# Caenorhabditis elegans moc-3, Adenylyltransferase and sulfurtransferase MOCS3

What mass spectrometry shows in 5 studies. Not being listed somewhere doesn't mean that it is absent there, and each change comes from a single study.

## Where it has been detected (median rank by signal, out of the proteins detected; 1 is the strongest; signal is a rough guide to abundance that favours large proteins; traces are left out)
  young adult	no. 1700 of 5400 (1 study)
  whole body	no. 2900 of 5700 (2 studies, 2500 to 3200)
  L4 larva	no. 3700 of 6000 (1 study)

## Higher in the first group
  whole adult C. elegans worms | day 15 vs day 1 of adulthood, wild type | 21× (n=4)